## CIR2, Probable electron transfer flavoprotein-ubiquinone oxidoreductase, mitochondrial, Saccharomyces cerevisiae

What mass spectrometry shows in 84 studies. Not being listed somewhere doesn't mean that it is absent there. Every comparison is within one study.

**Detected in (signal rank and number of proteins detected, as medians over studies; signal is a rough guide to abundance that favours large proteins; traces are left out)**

• cultured cells  no. 1100 of 3300 (65 studies, middle half 830 to 1400)
• colonies  no. 990 of 2500 (1 study)

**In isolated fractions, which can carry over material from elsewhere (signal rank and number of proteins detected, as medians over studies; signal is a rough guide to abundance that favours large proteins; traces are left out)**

• cultured cells, mitochondria  no. 180 of 2600 (7 studies, 54 to 490)
• cultured cells, vacuoles  no. 380 of 2100 (1 study)
• cultured cells, crude membranes  no. 520 of 3500 (1 study)
• cultured cells, insoluble fraction  no. 520 of 3000 (2 studies, 450 to 590)
• cultured cells, ER membranes, Rtn1 immunoisolation  no. 400 of 1600 (1 study)
• cultured cells, 3,000 g pellet  no. 690 of 3900 (1 study)
• cultured cells, nucleus  no. 660 of 3400 (2 studies, 650 to 670)
• cultured cells, 1,000 g pellet  no. 790 of 3900 (1 study)

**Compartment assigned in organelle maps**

• mitochondrion  yeast cells

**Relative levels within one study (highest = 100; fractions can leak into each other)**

• fractions of cultured cells: ER membranes, Rtn1 immunoisolation 100, crude membranes 48, whole 33, carbonate-washed membranes 22
• fractions of cultured cells: 3,000 g pellet 100, 1,000 g pellet 79, 6,000 g pellet 28

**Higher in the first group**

• 41°C for 4 h vs 25°C, in wild-type [Saccharomyces cerevisiae BY4741 cells grown in YPD]: 1.7× (n=3)
• tif51A-3 eIF5A mutant vs wild-type, both at 25°C [Saccharomyces cerevisiae BY4741 cells grown in YPD]: 2.3× (n=3)
• ethanol vs glucose as carbon source, wild type [Saccharomyces cerevisiae cells]: 1.7× (n=4)
• oleate vs glucose as carbon source [whole cells of Saccharomyces cerevisiae strain BY4741]: 1.6× (n=4)

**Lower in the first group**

• nitrogen limitation (C/N 30) vs carbon limitation [Saccharomyces cerevisiae chemostat cultures at dilution rate 0.2 per hour]: 1.7× (n=2)
• nitrogen limitation (C/N 50) vs carbon limitation [Saccharomyces cerevisiae chemostat cultures at dilution rate 0.2 per hour]: 2.1× (n=2)
• NatA knockout vs wild type, both grown on glycerol [BY4741 yeast cells]: 2× (n=3)
• 37 °C for 60 min vs 25 °C, wild type [Saccharomyces cerevisiae cells]: 2× (n=3)
• 37 °C for 60 min vs 25 °C, Hsf1-depleted Msn2/4-deleted cells [Saccharomyces cerevisiae cells]: 2.3× (n=3)
• ubc4 deletion vs wild type [exponentially growing Saccharomyces cerevisiae W303 cells in YEPD medium at 25 °C]: 1.4× (n=3)
• desiccated and rehydrated soluble fraction vs total lysate [clarified lysate of Saccharomyces cerevisiae BY4742 cells from log-phase culture]: 2× (n=3)
• 8 mM DTT (2 h) vs untreated [whole-cell homogenate of Saccharomyces cerevisiae (strain SSY122) cells grown in SCD medium]: 1.9× (n=3)

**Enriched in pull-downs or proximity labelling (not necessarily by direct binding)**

• Atg11-3GFP pull-down vs GFP alone [anti-GFP pull-downs from phosphate-starved (8 h) Saccharomyces cerevisiae cells]: quantified only in Atg11-GFP (n=4)
• ALFA-tagged Lcb1 lacking transmembrane helix 1 pull-down vs untagged control pull-down [anti-ALFA pull-downs from Saccharomyces cerevisiae cells]: 2.8× (n=3)
• DestniID-Odc1 proximity labeling vs empty-vector control [streptavidin pull-downs of desthiobiotin-labeled proteins from Saccharomyces cerevisiae cells]: 2× (n=3)
• Mic60-PA pull-down vs untagged wild-type control [Protein A affinity purifications from Saccharomyces cerevisiae mitochondria]: 3.6× (n=4)
• Psd1-His vs untagged wild type [Psd1-His containing complexes from mitochondria of Saccharomyces cerevisiae]: 3.9× (n=4)

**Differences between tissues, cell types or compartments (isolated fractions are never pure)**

• Elo3-isolated ER membranes vs whole cell lysate [Saccharomyces cerevisiae cells expressing Elo3 bait grown in SCD complete medium]: 2× lower (n=3)
• Rtn1-isolated ER membranes vs whole cell lysate [Saccharomyces cerevisiae cells expressing Rtn1 bait grown in SCD complete medium]: 2.1× lower (n=3)